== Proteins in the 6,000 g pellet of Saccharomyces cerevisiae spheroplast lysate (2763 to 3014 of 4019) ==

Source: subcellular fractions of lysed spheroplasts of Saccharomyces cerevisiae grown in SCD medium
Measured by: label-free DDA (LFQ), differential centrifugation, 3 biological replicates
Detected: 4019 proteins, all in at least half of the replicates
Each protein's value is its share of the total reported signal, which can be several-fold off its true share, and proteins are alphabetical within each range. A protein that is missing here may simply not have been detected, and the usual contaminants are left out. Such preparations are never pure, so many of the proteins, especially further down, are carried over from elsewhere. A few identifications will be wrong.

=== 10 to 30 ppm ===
ACK1 Activator of C kinase protein 1
ADE8 Phosphoribosylglycinamide formyltransferase
AFG2 ATPase family gene 2 protein  annotated in: cytoplasm
AFI1 ARF3-interacting protein 1  annotated in: cytoplasm and perinuclear region
AGP2 General amino acid permease AGP2  annotated in: membrane
AIM10 Probable proline--tRNA ligase, mitochondrial  annotated in: mitochondrion
AIM25 Altered inheritance rate of mitochondria protein 25  annotated in: mitochondrion
APJ1 J domain-containing protein APJ1  annotated in: cytoplasm and nucleus
APL1 AP-2 complex subunit beta  annotated in: cell membrane and membrane
APM4 AP-2 complex subunit mu  annotated in: membrane and clathrin-coated pit
APT2 Adenine phosphoribosyltransferase 2  annotated in: cytoplasm
ARG2 Amino-acid acetyltransferase, mitochondrial  annotated in: mitochondrion
ASF1 Histone chaperone ASF1  annotated in: nucleus
ATG2 Autophagy-related protein 2  annotated in: preautophagosomal structure membrane and endoplasmic reticulum
BAR1 Barrierpepsin  annotated in: secreted
BCS1 Mitochondrial chaperone BCS1  annotated in: mitochondrion
BEM3 GTPase-activating protein BEM3  annotated in: cytoplasm
BOI2 BEM1-interacting protein 2  annotated in: bud and bud neck
BOL1 BolA-like protein 1  annotated in: mitochondrion
BPL1 Biotin--protein ligase  annotated in: cytoplasm
BRN1 Condensin complex subunit 2  annotated in: nucleus and cytoplasm
BRR2 Pre-mRNA-splicing helicase BRR2  annotated in: nucleus
BSD2 Metal homeostatis protein BSD2  annotated in: endoplasmic reticulum and vacuole
BUD14 Bud site selection protein 14
BUD23 18S rRNA (guanine(1575)-N(7))-methyltransferase  annotated in: cytoplasm and nucleus
BUD6 Bud site selection protein 6
CAB3 Coenzyme A biosynthesis protein 3  annotated in: cytoplasm
CAF120 CCR4-NOT transcriptional complex subunit CAF120  annotated in: cytoplasm and nucleus
CEP3 Centromere DNA-binding protein complex CBF3 subunit B  annotated in: nucleus and chromosome
CET1 mRNA-capping enzyme subunit beta  annotated in: nucleus
CIN1 Chromosome instability protein 1
CKI1 Choline kinase  annotated in: cytoplasm
COG1 Conserved oligomeric Golgi complex subunit 1  annotated in: Golgi
COQ10 Coenzyme Q-binding protein COQ10, mitochondrial  annotated in: mitochondrion
COQ11 MIOREX complex component 2  annotated in: mitochondrion
COS8 Protein COS8  annotated in: membrane
COX11 Cytochrome c oxidase assembly protein COX11, mitochondrial  annotated in: mitochondrion
COX20 Cytochrome c oxidase assembly protein COX20, mitochondrial  annotated in: mitochondrion
CRZ1 Transcriptional regulator CRZ1  annotated in: nucleus and cytoplasm
CSE1 Importin alpha re-exporter  annotated in: cytoplasm and nucleus
CST6 ATF/CREB activator 2  annotated in: nucleus
CTP1 Tricarboxylate transport protein  annotated in: mitochondrion
CTS2 Sporulation-specific chitinase 2  annotated in: secreted
CYC3 Holocytochrome-c synthase  annotated in: mitochondrion
CYK3 Cytokinesis protein 3  annotated in: cytoplasm and bud neck
CYR1 Adenylate cyclase
DBF4 DDK kinase regulatory subunit DBF4
DDP1 Diphosphoinositol polyphosphate phosphohydrolase DDP1  annotated in: cytoplasm and nucleus
DER1 Degradation in the endoplasmic reticulum protein 1  annotated in: endoplasmic reticulum
DIA1 Protein DIA1  annotated in: cytoplasm
DNM1 Dynamin-related protein DNM1  annotated in: mitochondrion
DOA1 Protein DOA1  annotated in: nucleus and cytoplasm
DRN1 CWF19-like protein DRN1  annotated in: nucleus and cytoplasm
DUF1 DUB-associated factor 1  annotated in: cytoplasm
DYN1 Dynein heavy chain, cytoplasmic  annotated in: cytoplasm and cytoskeleton
EAR1 Protein EAR1  annotated in: endosome membrane and vacuole
ECO1 N-acetyltransferase ECO1  annotated in: nucleus
EGT2 Protein EGT2  annotated in: secreted and cell wall
ELM1 Serine/threonine-protein kinase ELM1
ELP6 Elongator complex protein 6  annotated in: cytoplasm and nucleus
FAP7 Adenylate kinase isoenzyme 6 homolog FAP7  annotated in: cytoplasm and nucleus
FAR11 Factor arrest protein 11
FAR3 Factor arrest protein 3  annotated in: endoplasmic reticulum
FAR7 Factor arrest protein 7
FKH1 Fork head protein homolog 1  annotated in: nucleus and cytoplasm
FRE8 Probable ferric reductase transmembrane component 8  annotated in: membrane
FRQ1 Calcium-binding protein NCS-1  annotated in: bud membrane
FUN14 Protein FUN14  annotated in: membrane
FYV4 Small ribosomal subunit protein mS41  annotated in: mitochondrion
GCN5 Histone acetyltransferase GCN5  annotated in: nucleus and cytoplasm
GDE1 Glycerophosphocholine phosphodiesterase GDE1  annotated in: cytoplasm
GFD2 Good for full DBP5 activity protein 2
GIS4 Protein GIS4  annotated in: cytoplasm
GLN3 Nitrogen regulatory protein GLN3  annotated in: nucleus
GLO1 Glyoxalase I
GPB1 Guanine nucleotide-binding protein subunit beta 1  annotated in: cytoplasm
GSH2 Glutathione synthetase GSH2
GTS1 Protein GTS1  annotated in: nucleus
HAA1 Transcriptional activator HAA1  annotated in: nucleus
HAL5 Serine/threonine-protein kinase HAL5
HAP2 Transcriptional activator HAP2  annotated in: nucleus
HEM14 Protoporphyrinogen oxidase  annotated in: mitochondrion
HIS6 1-(5-phosphoribosyl)-5-[(5-phosphoribosylamino)methylideneamino] imidazole-4-carboxamide isomerase  annotated in: cytoplasm
HNT2 Bis(5'-adenosyl)-triphosphatase  annotated in: cytoplasm and nucleus
HOS2 Probable histone deacetylase HOS2  annotated in: nucleus
HRT1 RING-box protein HRT1  annotated in: cytoplasm and nucleus
HSP42 Heat shock protein 42
HUA2 Protein HUA2  annotated in: cytoplasm
HUL5 E3 ubiquitin-protein ligase HUL5  annotated in: cytoplasm and cytosol
IBA57 Iron-sulfur cluster assembly factor IBA57, mitochondrial  annotated in: mitochondrion
IMP2' Sugar utilization regulatory protein IMP2
ISA2 Iron-sulfur assembly protein 2  annotated in: mitochondrion
JJJ2 J protein JJJ2  annotated in: cytoplasm and nucleus
KIC1 Serine/threonine-protein kinase KIC1
KSP1 Serine/threonine-protein kinase KSP1  annotated in: nucleus
KSS1 Mitogen-activated protein kinase KSS1  annotated in: nucleus and cytoplasm
LAM5 Membrane-anchored lipid-binding protein LAM5  annotated in: endoplasmic reticulum
LCD1 DNA damage checkpoint protein LCD1  annotated in: cytoplasm and nucleus
LDO16 Lipid droplet organization protein LDO16  annotated in: endoplasmic reticulum and lipid droplet
LPL1 Lipid droplet phospholipase 1  annotated in: lipid droplet and membrane
MAG2 E3 ubiquitin-protein ligase MAG2  annotated in: cytoplasm
MCD1 Sister chromatid cohesion protein 1  annotated in: nucleus and chromosome
MCM1 Pheromone receptor transcription factor  annotated in: nucleus
MDM1 Structural protein MDM1  annotated in: cytoplasm
MEC1 Serine/threonine-protein kinase MEC1  annotated in: nucleus
MFB1 Mitochondrial F-box protein MFB1  annotated in: mitochondrion
MGA2 Protein MGA2  annotated in: membrane
MMT2 Mitochondrial metal transporter 2  annotated in: mitochondrion
MPO1 2-hydroxy-palmitic acid dioxygenase MPO1  annotated in: endoplasmic reticulum
MRPL36 Large ribosomal subunit protein bL31m  annotated in: mitochondrion
MRPL39 Large ribosomal subunit protein bL33m  annotated in: mitochondrion
MRS1 Mitochondrial RNA-splicing protein MRS1  annotated in: mitochondrion
MSF1 Phenylalanine--tRNA ligase, mitochondrial  annotated in: mitochondrion
MSN5 Protein MSN5
MST1 Threonine--tRNA ligase, mitochondrial  annotated in: mitochondrion
MTC2 Maintenance of telomere capping protein 2
NAM2 Leucine--tRNA ligase, mitochondrial  annotated in: mitochondrion
NAT2 Putative N-terminal acetyltransferase 2  annotated in: cytoplasm
NCE103 Carbonic anhydrase  annotated in: cytoplasm and nucleus
NCS2 Cytoplasmic tRNA 2-thiolation protein 2  annotated in: cytoplasm
NEM1 Nuclear envelope morphology protein 1  annotated in: endoplasmic reticulum and nucleus
NHX1 Endosomal/prevacuolar sodium/hydrogen exchanger  annotated in: endosome membrane and prevacuolar compartment membrane
NRT1 Nicotinamide riboside transporter 1  annotated in: cell membrane
NSE4 Non-structural maintenance of chromosome element 4  annotated in: nucleus
NTH1 Cytosolic neutral trehalase  annotated in: cytoplasm
NUT2 Mediator of RNA polymerase II transcription subunit 10  annotated in: nucleus
OPY1 Pleckstrin homology domain protein OPY1  annotated in: cell membrane and cytoplasm
ORC3 Origin recognition complex subunit 3  annotated in: nucleus
PBY1 Probable tubulin--tyrosine ligase PBY1  annotated in: cytoplasm and p-body
PDE2 3',5'-cyclic-nucleotide phosphodiesterase 2
PET100 Protein PET100, mitochondrial  annotated in: mitochondrion
PEX3 Peroxisomal biogenesis factor 3  annotated in: peroxisome
PLB1 Lysophospholipase 1  annotated in: cell membrane
PMU1 Probable phosphoglycerate mutase PMU1  annotated in: cytoplasm and nucleus
POL32 DNA polymerase delta subunit 3  annotated in: nucleus
PPT1 Serine/threonine-protein phosphatase T  annotated in: nucleus
PRM5 Pheromone-regulated membrane protein 5  annotated in: membrane
PRP2 Pre-mRNA-splicing factor ATP-dependent RNA helicase-like protein PRP2  annotated in: nucleus
PRP24 U4/U6 snRNA-associated-splicing factor PRP24  annotated in: nucleus
PRS2 Ribose-phosphate pyrophosphokinase 2  annotated in: cytoplasm
PRY2 Protein PRY2  annotated in: secreted
PSR2 Probable phosphatase PSR2  annotated in: cell membrane
PTC3 Protein phosphatase 2C homolog 3  annotated in: cytoplasm and nucleus
RAD1 DNA repair protein RAD1  annotated in: nucleus
RAD51 DNA repair protein RAD51  annotated in: nucleus and chromosome
RBA50 RNA polymerase II-associated protein RBA50  annotated in: cytoplasm
RCR1 Protein RCR1  annotated in: endoplasmic reticulum
REH1 Cytoplasmic 60S subunit biogenesis factor REH1  annotated in: cytoplasm
RGD2 Rho-GTPase-activating protein RGD2
RIB5 Riboflavin synthase
RIM8 pH-response regulator protein palF/RIM8
RIT1 tRNA A64-2'-O-ribosylphosphate transferase
RKR1 E3 ubiquitin-protein ligase listerin  annotated in: nucleus and cytoplasm
RME1 Zinc finger protein RME1  annotated in: nucleus
RNY1 Ribonuclease T2-like  annotated in: vacuole and cytoplasm
ROY1 Non-SCF-type F-box protein ROY1  annotated in: cytoplasm and nucleus
RPM2 Ribonuclease P protein component, mitochondrial  annotated in: mitochondrion
RPP1 Ribonuclease P/MRP protein subunit RPP1  annotated in: nucleus
RRG9 Required for respiratory growth protein 9, mitochondrial  annotated in: mitochondrion
RRP36 rRNA biogenesis protein RRP36  annotated in: nucleus and nucleolus
RTC1 Restriction of telomere capping protein 1  annotated in: vacuole
RTF1 RNA polymerase-associated protein RTF1  annotated in: nucleus and nucleoplasm
RTG3 Retrograde regulation protein 3  annotated in: nucleus
RTT10 tRNA (34-2'-O)-methyltransferase regulator RTT10  annotated in: cytoplasm and endosome
RTT107 Regulator of Ty1 transposition protein 107  annotated in: nucleus
RXT3 Transcriptional regulatory protein RXT3  annotated in: nucleus
SAW1 Single-strand annealing weakened protein 1  annotated in: nucleus
SCH9 Serine/threonine-protein kinase SCH9
SCP1 Transgelin  annotated in: cytoplasm and cytoskeleton
SDH5 Succinate dehydrogenase assembly factor 2, mitochondrial  annotated in: mitochondrion
SEC5 Exocyst complex component SEC5
SEN2 tRNA-splicing endonuclease subunit SEN2  annotated in: nucleus and endomembrane system
SGF29 SAGA complex subunit SGF29  annotated in: nucleus
SIR4 Regulatory protein SIR4  annotated in: nucleus
SIT4 Serine/threonine-protein phosphatase PP1-1  annotated in: cytoplasm
SKG3 Protein SKG3  annotated in: cytoplasm and bud neck
SKY1 Serine/threonine-protein kinase SKY1
SLI1 N-acetyltransferase SLI1  annotated in: endoplasmic reticulum
SMB1 Small nuclear ribonucleoprotein-associated protein B  annotated in: nucleus and cytoplasm
SMX2 Small nuclear ribonucleoprotein G  annotated in: nucleus and cytoplasm
SMX3 Small nuclear ribonucleoprotein F  annotated in: nucleus and cytoplasm
SMY1 Kinesin-related protein SMY1  annotated in: cytoplasm and cytoskeleton
SNF5 SWI/SNF chromatin-remodeling complex subunit SNF5  annotated in: nucleus
SNT1 Probable DNA-binding protein SNT1  annotated in: nucleus
SNU71 U1 small nuclear ribonucleoprotein component SNU71  annotated in: cytoplasm and nucleus
SOK2 Protein SOK2  annotated in: nucleus
SOL2 6-phosphogluconolactonase-like protein 2  annotated in: cytoplasm
SPT23 Protein SPT23
SPT7 SAGA complex subunit SPT7  annotated in: nucleus
SRB6 Mediator of RNA polymerase II transcription subunit 22  annotated in: nucleus
SSF2 Ribosome biogenesis protein SSF2  annotated in: nucleus and nucleolus
SSL2 General transcription and DNA repair factor IIH helicase/translocase subunit XPB/SSL2  annotated in: nucleus
SSQ1 Iron-sulfur cluster biogenesis chaperone, mitochondrial  annotated in: mitochondrion
SSU72 RNA polymerase II subunit A C-terminal domain phosphatase SSU72  annotated in: nucleus
STE12 Protein STE12  annotated in: nucleus
SWC4 SWR1-complex protein 4  annotated in: nucleus
TAF7 Transcription initiation factor TFIID subunit 7  annotated in: nucleus
TAT2 Tryptophan permease  annotated in: membrane
TDA5 Uncharacterized oxidoreductase TDA5  annotated in: mitochondrion
TFA1 Transcription initiation factor IIE subunit alpha  annotated in: nucleus
TFB2 General transcription and DNA repair factor IIH subunit TFB2  annotated in: nucleus
TFB3 RNA polymerase II transcription factor B subunit 3  annotated in: nucleus
TFB4 General transcription and DNA repair factor IIH subunit TFB4  annotated in: nucleus
TFC1 Transcription factor tau 95 kDa subunit  annotated in: nucleus
TFC3 Transcription factor tau 138 kDa subunit  annotated in: nucleus and mitochondrion
TFC4 Transcription factor tau 131 kDa subunit  annotated in: nucleus
TFC6 Transcription factor tau 91 kDa subunit  annotated in: nucleus
TFG1 Transcription initiation factor IIF subunit alpha  annotated in: nucleus
TGL4 Triacylglycerol lipase 4  annotated in: lipid droplet
TOA2 Transcription initiation factor IIA subunit 2  annotated in: cytoplasm and nucleus
TOF2 Topoisomerase 1-associated factor 2  annotated in: nucleus
TPN1 Vitamin B6 transporter TPN1  annotated in: membrane
TRE1 Uncharacterized protein TRE1  annotated in: cell membrane
TRM44 tRNA (uracil-O(2)-)-methyltransferase  annotated in: cytoplasm
TRM5 tRNA (guanine(37)-N(1))-methyltransferase  annotated in: mitochondrion and nucleus
TRM8 tRNA (guanine-N(7)-)-methyltransferase  annotated in: nucleus
TRS130 Trafficking protein particle complex II-specific subunit 130  annotated in: Golgi
TUB4 Tubulin gamma chain  annotated in: cytoplasm and cytoskeleton
TWF1 Twinfilin-1  annotated in: cytoplasm and cytoskeleton
TY2B-OR1 Transposon Ty2-OR1 Gag-Pol polyprotein  annotated in: cytoplasm and nucleus
TYR1 Prephenate dehydrogenase [NADP(+)]
UBP13 Ubiquitin carboxyl-terminal hydrolase 13
UBP8 Ubiquitin carboxyl-terminal hydrolase 8  annotated in: nucleus
UBX3 UBX domain-containing protein 3  annotated in: cytoplasm
USO1 Intracellular protein transport protein USO1  annotated in: cytoplasm and cytoskeleton
UTR4 Enolase-phosphatase E1  annotated in: cytoplasm and nucleus
VPS20 Vacuolar protein sorting-associated protein 20  annotated in: endosome membrane and vacuole
WHI4 Protein WHI4  annotated in: cytoplasm
XDJ1 DnaJ protein homolog XDJ1  annotated in: mitochondrion
YAK1 Dual specificity protein kinase YAK1  annotated in: cytoplasm and nucleus
YBR056W Uncharacterized glycosyl hydrolase YBR056W  annotated in: mitochondrion
YBR255C-A Uncharacterized protein YBR255C-A  annotated in: membrane
YCR061W Uncharacterized membrane protein YCR061W  annotated in: membrane
YDR090C Uncharacterized membrane protein YDR090C  annotated in: cell membrane
YDR286C Glutaredoxin-like protein YDR286C
YDR381C-A Uncharacterized mitochondrial outer membrane protein YDR381C-A  annotated in: mitochondrion
YDR415C Probable aminopeptidase YDR415C
YER137C Uncharacterized protein YEL137C
YGL117W Uncharacterized protein YGL117W
YGR237C Uncharacterized protein YGR237C
YHR122W MIP18 family protein YHR122W
YHR138C Uncharacterized protein YHR138C
YJL206C Putative transcriptional regulatory protein YJL206C  annotated in: nucleus
YKU80 ATP-dependent DNA helicase II subunit 2  annotated in: nucleus and chromosome
YLL032C KH domain-containing protein YLL032C  annotated in: cytoplasm
YLR363W-A Uncharacterized protein YLR363W-A  annotated in: nucleus
YML119W Uncharacterized protein YML119W
YMR124W Uncharacterized protein YMR124W
YPL245W Uncharacterized protein YPL245W  annotated in: cytoplasm and nucleus
YPL247C WD repeat-containing protein YPL247C  annotated in: cytoplasm and nucleus
YPR011C Uncharacterized mitochondrial carrier YPR011C  annotated in: mitochondrion
YPT35 Endosomal/vacuolar adapter protein YPT35  annotated in: endosome membrane and vacuole